N-Methyl-aspartic acid

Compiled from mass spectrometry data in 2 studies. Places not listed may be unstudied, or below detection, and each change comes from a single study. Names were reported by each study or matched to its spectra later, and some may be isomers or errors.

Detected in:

blood serum (Canis lupus familiaris)	1 study
cecal contents (Mus musculus with Bacteroides thetaiotaomicron with Collinsella aerofaciens with Eubacterium rectale with Parabacteroides distasonis with Edwardsiella tarda)	1 study
cecal contents (Mus musculus with Bacteroides thetaiotaomicron with Collinsella aerofaciens with Eubacterium rectale with Parabacteroides distasonis with Edwardsiella tarda with Clostridium sporogenes)	1 study
cecal contents (Mus musculus with Bacteroides thetaiotaomicron)	1 study
cecal contents (Mus musculus with Clostridium sporogenes)	1 study
cecal contents (Mus musculus with Citrobacter portucalensis)	1 study
feces (Mus musculus with Bacteroides thetaiotaomicron with Collinsella aerofaciens with Eubacterium rectale with Parabacteroides distasonis with Edwardsiella tarda)	1 study
feces (Mus musculus with Bacteroides thetaiotaomicron with Collinsella aerofaciens with Eubacterium rectale with Parabacteroides distasonis with Edwardsiella tarda with Clostridium sporogenes)	1 study
feces (Mus musculus with Bacteroides thetaiotaomicron)	1 study
feces (Mus musculus with Clostridium sporogenes)	1 study
feces (Mus musculus with Citrobacter portucalensis)	1 study
blood serum (Mus musculus with Citrobacter portucalensis)	1 study

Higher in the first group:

cecal contents of adult male Swiss Webster mice | five-member bacterial community vs germ-free | 24-fold (n=9)
cecal contents of adult male Swiss Webster mice | six-member bacterial community vs germ-free | 23-fold (n=9)
cecal contents of adult male Swiss Webster mice | conventional microbiota vs germ-free | 9.7-fold (n=3)
cecal contents of adult male Swiss Webster mice | Bacteroides thetaiotaomicron mono-colonization vs germ-free | 28-fold (n=4)
cecal contents of adult male Swiss Webster mice | Clostridium sporogenes mono-colonization vs germ-free | 1.7-fold (n=4)
feces of adult male Swiss Webster mice | six-member bacterial community vs germ-free | 23-fold (n=3)
feces of adult male Swiss Webster mice | conventional microbiota vs germ-free | 8.4-fold (n=3)
feces of adult male Swiss Webster mice | Bacteroides thetaiotaomicron mono-colonization vs germ-free | 23-fold (n=4)
feces of adult male Swiss Webster mice | Clostridium sporogenes mono-colonization vs germ-free | 2.1-fold (n=4)

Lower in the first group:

cecal contents of adult male Swiss Webster mice | Citrobacter portucalensis mono-colonization vs germ-free | 5.4-fold (n=8)
feces of adult male Swiss Webster mice | Citrobacter portucalensis mono-colonization vs germ-free | 7.5-fold (n=8)